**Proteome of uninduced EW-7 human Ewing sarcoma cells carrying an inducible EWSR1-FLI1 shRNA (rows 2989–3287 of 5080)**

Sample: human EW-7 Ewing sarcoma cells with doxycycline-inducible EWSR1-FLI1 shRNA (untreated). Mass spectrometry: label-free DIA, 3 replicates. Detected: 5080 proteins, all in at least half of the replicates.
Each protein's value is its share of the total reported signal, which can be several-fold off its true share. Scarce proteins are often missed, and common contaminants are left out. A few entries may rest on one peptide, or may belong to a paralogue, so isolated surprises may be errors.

| Rank | Gene | Protein name | Share (ppm) |
| --- | --- | --- | --- |
| 2989 | MRPS30 | Large ribosomal subunit protein mL65 | 24 |
| 2990 | ARHGAP18 | Rho GTPase-activating protein 18 | 24 |
| 2991 | IRGQ | Immunity-related GTPase family Q protein | 23 |
| 2992 | CYRIA | CYFIP-related Rac1 interactor A | 23 |
| 2993 | EFHD2 | EF-hand domain-containing protein D2 | 23 |
| 2994 | NXN | Nucleoredoxin | 23 |
| 2995 | GTF3C5 | General transcription factor 3C polypeptide 5 | 23 |
| 2996 | IRF2BP1 | Interferon regulatory factor 2-binding protein 1 | 23 |
| 2997 | PIGS | GPI-anchor transamidase component PIGS | 23 |
| 2998 | IRF6 | Interferon regulatory factor 6 | 23 |
| 2999 | HERC5 | E3 ISG15--protein ligase HERC5 | 23 |
| 3000 | VAV1 | Proto-oncogene vav | 23 |
| 3001 | RHOC | Rho-related GTP-binding protein RhoC | 23 |
| 3002 | MESD | LRP chaperone MESD | 23 |
| 3003 | MBOAT2 | Membrane-bound glycerophospholipid O-acyltransferase 2 | 23 |
| 3004 | GNPAT | Dihydroxyacetone phosphate acyltransferase | 23 |
| 3005 | GTF3C3 | General transcription factor 3C polypeptide 3 | 23 |
| 3006 | PAK1IP1 | p21-activated protein kinase-interacting protein 1 | 23 |
| 3007 | RANBP9 | Ran-binding protein 9 | 23 |
| 3008 | CLASP2 | CLIP-associating protein 2 | 23 |
| 3009 | DICER1 | Endoribonuclease Dicer | 23 |
| 3010 | SLC25A12 | Electrogenic aspartate/glutamate antiporter SLC25A12, mitochondrial | 23 |
| 3011 | GMDS | GDP-mannose 4,6 dehydratase | 23 |
| 3012 | ELOA | Elongin-A | 23 |
| 3013 | SYNJ2 | Synaptojanin-2 | 23 |
| 3014 | LPCAT2 | Lysophosphatidylcholine acyltransferase 2 | 23 |
| 3015 | CEP97 | Centrosomal protein of 97 kDa | 23 |
| 3016 | FAM162A | Protein FAM162A | 23 |
| 3017 | WDR44 | WD repeat-containing protein 44 | 23 |
| 3018 | WDFY4 | WD repeat- and FYVE domain-containing protein 4 | 23 |
| 3019 | PXN | Paxillin | 23 |
| 3020 | STEAP3 | Metalloreductase STEAP3 | 23 |
| 3021 | NOB1 | RNA-binding protein NOB1 | 23 |
| 3022 | SLC4A1AP | Kanadaptin | 23 |
| 3023 | MAN2B1 | Lysosomal alpha-mannosidase | 23 |
| 3024 | MRPL43 | Large ribosomal subunit protein mL43 | 23 |
| 3025 | CMSS1 | Protein CMSS1 | 23 |
| 3026 | SEC24D | Protein transport protein Sec24D | 23 |
| 3027 | PRIM2 | DNA primase large subunit | 23 |
| 3028 | MRPL48 | Large ribosomal subunit protein mL48 | 23 |
| 3029 | PALB2 | Partner and localizer of BRCA2 | 23 |
| 3030 | ACADSB | Short/branched chain specific acyl-CoA dehydrogenase, mitochondrial | 23 |
| 3031 | DRAP1 | Dr1-associated corepressor | 23 |
| 3032 | PTGIS | Prostacyclin synthase | 23 |
| 3033 | NOL11 | Nucleolar protein 11 | 23 |
| 3034 | NEK7 | Serine/threonine-protein kinase Nek7 | 23 |
| 3035 | ATL2 | Atlastin-2 | 23 |
| 3036 | ATAD3B | ATPase family AAA domain-containing protein 3B | 23 |
| 3037 | SGTB | Small glutamine-rich tetratricopeptide repeat-containing protein beta | 23 |
| 3038 | UBE2D3 | Ubiquitin-conjugating enzyme E2 D3 | 23 |
| 3039 | TCF20 | Transcription factor 20 | 23 |
| 3040 | STK24 | Serine/threonine-protein kinase 24 | 23 |
| 3041 | RLIG1 | RNA ligase 1 | 23 |
| 3042 | ARF1 | ADP-ribosylation factor 1 | 23 |
| 3043 | PRPF38A | Pre-mRNA-splicing factor 38A | 23 |
| 3044 | H1-2 | Histone H1.2 | 22 |
| 3045 | PSMD9 | 26S proteasome non-ATPase regulatory subunit 9 | 22 |
| 3046 | ATG4B | Cysteine protease ATG4B | 22 |
| 3047 | DDX41 | Probable ATP-dependent RNA helicase DDX41 | 22 |
| 3048 | CPOX | Oxygen-dependent coproporphyrinogen-III oxidase, mitochondrial | 22 |
| 3049 | GAPDHS | Glyceraldehyde-3-phosphate dehydrogenase, testis-specific | 22 |
| 3050 | SERPINE1 | Plasminogen activator inhibitor 1 | 22 |
| 3051 | CAMK2D | Calcium/calmodulin-dependent protein kinase type II subunit delta | 22 |
| 3052 | WDFY1 | WD repeat and FYVE domain-containing protein 1 | 22 |
| 3053 | PLCH2 | 1-phosphatidylinositol 4,5-bisphosphate phosphodiesterase eta-2 | 22 |
| 3054 | CLCC1 | Chloride channel CLIC-like protein 1 | 22 |
| 3055 | EPM2AIP1 | EPM2A-interacting protein 1 | 22 |
| 3056 | VPS33B | Vacuolar protein sorting-associated protein 33B | 22 |
| 3057 | SFXN3 | Sideroflexin-3 | 22 |
| 3058 | BCL2L12 | Bcl-2-like protein 12 | 22 |
| 3059 | TAPBP | Tapasin | 22 |
| 3060 | HSPA1L | Heat shock 70 kDa protein 1-like | 22 |
| 3061 | TOE1 | Target of EGR1 protein 1 | 22 |
| 3062 | RPL37 | Large ribosomal subunit protein eL37 | 22 |
| 3063 | MAP7D1 | MAP7 domain-containing protein 1 | 22 |
| 3064 | THBS1 | Thrombospondin-1 | 22 |
| 3065 | MRPS28 | Small ribosomal subunit protein bS1m | 22 |
| 3066 | SCPEP1 | Retinoid-inducible serine carboxypeptidase | 22 |
| 3067 | PIGK | GPI-anchor transamidase | 22 |
| 3068 | FKBP11 | Peptidyl-prolyl cis-trans isomerase FKBP11 | 22 |
| 3069 | GSTT1 | Glutathione S-transferase theta-1 | 22 |
| 3070 | SLC16A1 | Monocarboxylate transporter 1 | 22 |
| 3071 | SPATS2 | Spermatogenesis-associated serine-rich protein 2 | 22 |
| 3072 | CNOT10 | CCR4-NOT transcription complex subunit 10 | 22 |
| 3073 | ABHD12 | Lysophosphatidylserine lipase ABHD12 | 22 |
| 3074 | COG4 | Conserved oligomeric Golgi complex subunit 4 | 22 |
| 3075 | PI4K2A | Phosphatidylinositol 4-kinase type 2-alpha | 22 |
| 3076 | VASN | Vasorin | 22 |
| 3077 | DHFR | Dihydrofolate reductase | 22 |
| 3078 | CCDC88C | Protein Daple | 22 |
| 3079 | ARPIN | Arpin | 22 |
| 3080 | ENAH | Protein enabled homolog | 22 |
| 3081 | GSK3B | Glycogen synthase kinase-3 beta | 22 |
| 3082 | IQGAP3 | Ras GTPase-activating-like protein IQGAP3 | 22 |
| 3083 | WASF2 | Actin-binding protein WASF2 | 22 |
| 3084 | F10 | Coagulation factor X | 22 |
| 3085 | FAM20B | Glycosaminoglycan xylosylkinase | 22 |
| 3086 | NOP53 | Ribosome biogenesis protein NOP53 | 22 |
| 3087 | SURF6 | Surfeit locus protein 6 | 22 |
| 3088 | MVD | Diphosphomevalonate decarboxylase | 22 |
| 3089 | RSRC2 | Arginine/serine-rich coiled-coil protein 2 | 22 |
| 3090 | SETD3 | Actin-histidine N-methyltransferase | 22 |
| 3091 | GCC2 | GRIP and coiled-coil domain-containing protein 2 | 22 |
| 3092 | CCDC158 | Coiled-coil domain-containing protein 158 | 22 |
| 3093 | SREK1 | Splicing regulatory glutamine/lysine-rich protein 1 | 22 |
| 3094 | LMCD1 | LIM and cysteine-rich domains protein 1 | 22 |
| 3095 | LMTK2 | Serine/threonine-protein kinase LMTK2 | 22 |
| 3096 | TLE3 | Transducin-like enhancer protein 3 | 22 |
| 3097 | ATP4A | Potassium-transporting ATPase alpha chain 1 | 21 |
| 3098 | HYPK | Huntingtin-interacting protein K | 21 |
| 3099 | ARID1B | AT-rich interactive domain-containing protein 1B | 21 |
| 3100 | SYNJ2BP | Synaptojanin-2-binding protein | 21 |
| 3101 | PPP2R5E | Serine/threonine-protein phosphatase 2A 56 kDa regulatory subunit epsilon isoform | 21 |
| 3102 | DR1 | Protein Dr1 | 21 |
| 3103 | GOLGA3 | Golgin subfamily A member 3 | 21 |
| 3104 | RSF1 | Remodeling and spacing factor 1 | 21 |
| 3105 | SIRT1 | NAD-dependent protein deacetylase sirtuin-1 | 21 |
| 3106 | L3HYPDH | Trans-3-hydroxy-L-proline dehydratase | 21 |
| 3107 | GADD45GIP1 | Large ribosomal subunit protein mL64 | 21 |
| 3108 | S100A13 | Protein S100-A13 | 21 |
| 3109 | CD59 | CD59 glycoprotein | 21 |
| 3110 | PRKACA | cAMP-dependent protein kinase catalytic subunit alpha | 21 |
| 3111 | TAF5 | Transcription initiation factor TFIID subunit 5 | 21 |
| 3112 | HAS1 | Hyaluronan synthase 1 | 21 |
| 3113 | CHP1 | Calcineurin B homologous protein 1 | 21 |
| 3114 | ZC3HC1 | Zinc finger C3HC-type protein 1 | 21 |
| 3115 | PAXX | Protein PAXX | 21 |
| 3116 | PAK1 | Serine/threonine-protein kinase PAK 1 | 21 |
| 3117 | CHD8 | Chromodomain-helicase-DNA-binding protein 8 | 21 |
| 3118 | CSTB | Cystatin-B | 21 |
| 3119 | SZT2 | KICSTOR complex protein SZT2 | 21 |
| 3120 | GNAI1 | Guanine nucleotide-binding protein G(i) subunit alpha-1 | 21 |
| 3121 | SPATA16 | Spermatogenesis-associated protein 16 | 21 |
| 3122 | MORC3 | MORC family CW-type zinc finger protein 3 | 21 |
| 3123 | AKAP1 | A-kinase anchor protein 1, mitochondrial | 21 |
| 3124 | ITM2C | Integral membrane protein 2C | 21 |
| 3125 | PAPSS2 | Bifunctional 3'-phosphoadenosine 5'-phosphosulfate synthase 2 | 21 |
| 3126 | ZNF385A | Zinc finger protein 385A | 21 |
| 3127 | TOLLIP | Toll-interacting protein | 21 |
| 3128 | DDX20 | Probable ATP-dependent RNA helicase DDX20 | 21 |
| 3129 | CCND1 | G1/S-specific cyclin-D1 | 21 |
| 3130 | AGFG1 | Arf-GAP domain and FG repeat-containing protein 1 | 21 |
| 3131 | SPNS1 | Protein spinster homolog 1 | 21 |
| 3132 | PTDSS1 | Phosphatidylserine synthase 1 | 21 |
| 3133 | PNPLA6 | Patatin-like phospholipase domain-containing protein 6 | 21 |
| 3134 | RIOK2 | Serine/threonine-protein kinase RIO2 | 21 |
| 3135 | MARK3 | MAP/microtubule affinity-regulating kinase 3 | 21 |
| 3136 | B2M | Beta-2-microglobulin | 21 |
| 3137 | RRP9 | U3 small nucleolar RNA-interacting protein 2 | 21 |
| 3138 | TRUB1 | Pseudouridylate synthase TRUB1 | 21 |
| 3139 | CHD1L | Chromodomain-helicase-DNA-binding protein 1-like | 21 |
| 3140 | AGPAT1 | 1-acyl-sn-glycerol-3-phosphate acyltransferase alpha | 21 |
| 3141 | NDEL1 | Nuclear distribution protein nudE-like 1 | 21 |
| 3142 | CSTF2T | Cleavage stimulation factor subunit 2 tau variant | 21 |
| 3143 | PLEKHO2 | Pleckstrin homology domain-containing family O member 2 | 21 |
| 3144 | BNIP1 | Vesicle transport protein SEC20 | 21 |
| 3145 | VPS18 | Vacuolar protein sorting-associated protein 18 homolog | 21 |
| 3146 | BCL11B | B-cell lymphoma/leukemia 11B | 21 |
| 3147 | SEC24A | Protein transport protein Sec24A | 21 |
| 3148 | UBE2S | Ubiquitin-conjugating enzyme E2 S | 21 |
| 3149 | RAB4A | Ras-related protein Rab-4A | 21 |
| 3150 | SSU72 | RNA polymerase II subunit A C-terminal domain phosphatase SSU72 | 21 |
| 3151 | ZMYND11 | Zinc finger MYND domain-containing protein 11 | 21 |
| 3152 | UBQLN4 | Ubiquilin-4 | 21 |
| 3153 | ODR4 | Protein odr-4 homolog | 21 |
| 3154 | TRMT2A | tRNA (uracil-5-)-methyltransferase homolog A | 21 |
| 3155 | DRG2 | Developmentally-regulated GTP-binding protein 2 | 20 |
| 3156 | THOC5 | THO complex subunit 5 | 20 |
| 3157 | TOP3B | DNA topoisomerase 3-beta-1 | 20 |
| 3158 | STRN4 | Striatin-4 | 20 |
| 3159 | CFDP1 | Craniofacial development protein 1 | 20 |
| 3160 | ARMH3 | Armadillo-like helical domain-containing protein 3 | 20 |
| 3161 | LMO7 | LIM domain only protein 7 | 20 |
| 3162 | KDM3B | Lysine-specific demethylase 3B | 20 |
| 3163 | CDK4 | Cyclin-dependent kinase 4 | 20 |
| 3164 | PARVA | Alpha-parvin | 20 |
| 3165 | KEAP1 | Kelch-like ECH-associated protein 1 | 20 |
| 3166 | PIK3R4 | Phosphoinositide 3-kinase regulatory subunit 4 | 20 |
| 3167 | ARFGAP3 | ADP-ribosylation factor GTPase-activating protein 3 | 20 |
| 3168 | YY1 | Transcriptional repressor protein YY1 | 20 |
| 3169 | DNAJC1 | DnaJ homolog subfamily C member 1 | 20 |
| 3170 | NMD3 | 60S ribosomal export protein NMD3 | 20 |
| 3171 | RBM33 | RNA-binding protein 33 | 20 |
| 3172 | SDF4 | 45 kDa calcium-binding protein | 20 |
| 3173 | NCAPG2 | Condensin-2 complex subunit G2 | 20 |
| 3174 | TP53RK | EKC/KEOPS complex subunit TP53RK | 20 |
| 3175 | LNPEP | Leucyl-cystinyl aminopeptidase | 20 |
| 3176 | TMEM106B | Transmembrane protein 106B | 20 |
| 3177 | SULT1A1 | Sulfotransferase 1A1 | 20 |
| 3178 | ARL6IP5 | PRA1 family protein 3 | 20 |
| 3179 | PCNT | Pericentrin | 20 |
| 3180 | SMYD5 | Protein-lysine N-trimethyltransferase SMYD5 | 20 |
| 3181 | ESCO2 | N-acetyltransferase ESCO2 | 20 |
| 3182 | GSPT2 | Eukaryotic peptide chain release factor GTP-binding subunit ERF3B | 20 |
| 3183 | HSF1 | Heat shock factor protein 1 | 20 |
| 3184 | SHPK | Sedoheptulokinase | 20 |
| 3185 | DCAKD | Dephospho-CoA kinase domain-containing protein | 20 |
| 3186 | MAP3K20 | Mitogen-activated protein kinase kinase kinase 20 | 20 |
| 3187 | RALGAPA2 | Ral GTPase-activating protein subunit alpha-2 | 20 |
| 3188 | IER3IP1 | Immediate early response 3-interacting protein 1 | 20 |
| 3189 | PACS1 | Phosphofurin acidic cluster sorting protein 1 | 20 |
| 3190 | SEC11C | Signal peptidase complex catalytic subunit SEC11C | 20 |
| 3191 | UTP18 | U3 small nucleolar RNA-associated protein 18 homolog | 20 |
| 3192 | VAMP7 | Vesicle-associated membrane protein 7 | 20 |
| 3193 | COX7A2L | Cytochrome c oxidase subunit 7A2-like, mitochondrial | 20 |
| 3194 | MEN1 | Menin | 20 |
| 3195 | PLK1 | Serine/threonine-protein kinase PLK1 | 20 |
| 3196 | TPBG | Trophoblast glycoprotein | 20 |
| 3197 | MARCHF5 | E3 ubiquitin-protein ligase MARCHF5 | 20 |
| 3198 | TRMT1 | tRNA (guanine(26)-N(2))-dimethyltransferase | 20 |
| 3199 | FBXO7 | F-box only protein 7 | 20 |
| 3200 | DHX40 | Probable ATP-dependent RNA helicase DHX40 | 20 |
| 3201 | NDUFAF4 | NADH dehydrogenase [ubiquinone] 1 alpha subcomplex assembly factor 4 | 20 |
| 3202 | RAP1A | Ras-related protein Rap-1A | 20 |
| 3203 | HKDC1 | Hexokinase HKDC1 | 20 |
| 3204 | CZIB | CXXC motif containing zinc binding protein | 20 |
| 3205 | QSOX2 | Sulfhydryl oxidase 2 | 20 |
| 3206 | TRAPPC4 | Trafficking protein particle complex subunit 4 | 20 |
| 3207 | UNK | RING finger protein unkempt homolog | 20 |
| 3208 | COA3 | Cytochrome c oxidase assembly factor 3 homolog, mitochondrial | 20 |
| 3209 | DTD1 | D-aminoacyl-tRNA deacylase 1 | 19 |
| 3210 | ZNF622 | Cytoplasmic 60S subunit biogenesis factor ZNF622 | 19 |
| 3211 | ZNF444 | Zinc finger protein 444 | 19 |
| 3212 | DCTD | Deoxycytidylate deaminase | 19 |
| 3213 | CRIM1 | Cysteine-rich motor neuron 1 protein | 19 |
| 3214 | TRAF2 | TNF receptor-associated factor 2 | 19 |
| 3215 | UBN2 | Ubinuclein-2 | 19 |
| 3216 | CCDC28A | Coiled-coil domain-containing protein 28A | 19 |
| 3217 | EHD4 | EH domain-containing protein 4 | 19 |
| 3218 | DBI | Acyl-CoA-binding protein | 19 |
| 3219 | CD109 | CD109 antigen | 19 |
| 3220 | MRRF | Ribosome-recycling factor, mitochondrial | 19 |
| 3221 | MEST | Mesoderm-specific transcript homolog protein | 19 |
| 3222 | KIF3A | Kinesin-like protein KIF3A | 19 |
| 3223 | TEX264 | Testis-expressed protein 264 | 19 |
| 3224 | PLS1 | Plastin-1 | 19 |
| 3225 | MAF1 | Repressor of RNA polymerase III transcription MAF1 homolog | 19 |
| 3226 | SLC25A20 | Mitochondrial carnitine/acylcarnitine carrier protein | 19 |
| 3227 | MRPL16 | Large ribosomal subunit protein uL16m | 19 |
| 3228 | NDUFA11 | NADH dehydrogenase [ubiquinone] 1 alpha subcomplex subunit 11 | 19 |
| 3229 | DNAH9 | Dynein axonemal heavy chain 9 | 19 |
| 3230 | ACOT13 | Acyl-coenzyme A thioesterase 13 | 19 |
| 3231 | PUS7 | Pseudouridylate synthase 7 homolog | 19 |
| 3232 | NUP37 | Nucleoporin Nup37 | 19 |
| 3233 | PCCB | Propionyl-CoA carboxylase beta chain, mitochondrial | 19 |
| 3234 | ERCC6L | DNA excision repair protein ERCC-6-like | 19 |
| 3235 | WDR81 | WD repeat-containing protein 81 | 19 |
| 3236 | NDUFA8 | NADH dehydrogenase [ubiquinone] 1 alpha subcomplex subunit 8 | 19 |
| 3237 | RIOK1 | Serine/threonine-protein kinase RIO1 | 19 |
| 3238 | COX5B | Cytochrome c oxidase subunit 5B, mitochondrial | 19 |
| 3239 | MLH1 | DNA mismatch repair protein Mlh1 | 19 |
| 3240 | NFYA | Nuclear transcription factor Y subunit alpha | 19 |
| 3241 | MRPS14 | Small ribosomal subunit protein uS14m | 19 |
| 3242 | SCRN3 | Secernin-3 | 19 |
| 3243 | MSTO1 | Protein misato homolog 1 | 19 |
| 3244 | UCK2 | Uridine-cytidine kinase 2 | 19 |
| 3245 | CDIPT | CDP-diacylglycerol--inositol 3-phosphatidyltransferase | 19 |
| 3246 | POLE | DNA polymerase epsilon catalytic subunit A | 19 |
| 3247 | FIS1 | Mitochondrial fission 1 protein | 19 |
| 3248 | CD163L1 | Scavenger receptor cysteine-rich type 1 protein M160 | 19 |
| 3249 | AP4B1 | AP-4 complex subunit beta-1 | 19 |
| 3250 | DNASE2 | Deoxyribonuclease-2-alpha | 19 |
| 3251 | GTF3C2 | General transcription factor 3C polypeptide 2 | 19 |
| 3252 | RBPJ | Recombining binding protein suppressor of hairless | 19 |
| 3253 | RAPGEF6 | Rap guanine nucleotide exchange factor 6 | 19 |
| 3254 | ABCD1 | ATP-binding cassette sub-family D member 1 | 19 |
| 3255 | FNTB | Protein farnesyltransferase subunit beta | 19 |
| 3256 | ITGB8 | Integrin beta-8 | 18 |
| 3257 | AKAP17A | A-kinase anchor protein 17A | 18 |
| 3258 | PLXNA4 | Plexin-A4 | 18 |
| 3259 | MIEN1 | Migration and invasion enhancer 1 | 18 |
| 3260 | MTMR1 | Phosphatidylinositol-3-phosphate phosphatase MTMR1 | 18 |
| 3261 | FOXK1 | Forkhead box protein K1 | 18 |
| 3262 | RFX1 | MHC class II regulatory factor RFX1 | 18 |
| 3263 | CENPH | Centromere protein H | 18 |
| 3264 | MROH1 | Maestro heat-like repeat-containing protein family member 1 | 18 |
| 3265 | MAB21L4 | Protein mab-21-like 4 | 18 |
| 3266 | SEPTIN8 | Septin-8 | 18 |
| 3267 | POLR2G | DNA-directed RNA polymerase II subunit RPB7 | 18 |
| 3268 | TERF2IP | Telomeric repeat-binding factor 2-interacting protein 1 | 18 |
| 3269 | LYPLAL1 | Lysophospholipase-like protein 1 | 18 |
| 3270 | DCAF13 | DDB1- and CUL4-associated factor 13 | 18 |
| 3271 | PUM2 | Pumilio homolog 2 | 18 |
| 3272 | ANO6 | Anoctamin-6 | 18 |
| 3273 | TMEM230 | Transmembrane protein 230 | 18 |
| 3274 | APOO | MICOS complex subunit MIC26 | 18 |
| 3275 | ATG5 | Autophagy protein 5 | 18 |
| 3276 | SNRPB | Small nuclear ribonucleoprotein-associated proteins B and B' | 18 |
| 3277 | NARS2 | Asparaginyl-tRNA synthetase | 18 |
| 3278 | ACADS | Short-chain specific acyl-CoA dehydrogenase, mitochondrial | 18 |
| 3279 | RBM47 | RNA-binding protein 47 | 18 |
| 3280 | RPRD1A | Regulation of nuclear pre-mRNA domain-containing protein 1A | 18 |
| 3281 | EIF2D | Eukaryotic translation initiation factor 2D | 18 |
| 3282 | UTP15 | U3 small nucleolar RNA-associated protein 15 homolog | 18 |
| 3283 | PLCH1 | 1-phosphatidylinositol 4,5-bisphosphate phosphodiesterase eta-1 | 18 |
| 3284 | CC2D1B | Coiled-coil and C2 domain-containing protein 1B | 18 |
| 3285 | ACOT8 | Acyl-coenzyme A thioesterase 8 | 18 |
| 3286 | HERC2 | E3 ubiquitin-protein ligase HERC2 | 18 |
| 3287 | CSRP3 | Cysteine and glycine-rich protein 3 | 18 |